== Human cytomegalovirus TRM2 Tripartite terminase subunit 2 ==

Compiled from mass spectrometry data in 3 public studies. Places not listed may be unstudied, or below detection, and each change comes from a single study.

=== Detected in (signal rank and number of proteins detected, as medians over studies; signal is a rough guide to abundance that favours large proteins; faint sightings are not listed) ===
fibroblasts (Homo sapiens with human cytomegalovirus) [no. 1900 of 6600 (1 study)]
HFFF2 cells (Homo sapiens with Human betaherpesvirus 5) [no. 2000 of 6800 (1 study)]
HFFF-TERT fibroblasts (Homo sapiens with Human betaherpesvirus 5) [no. 3100 of 7800 (1 study)]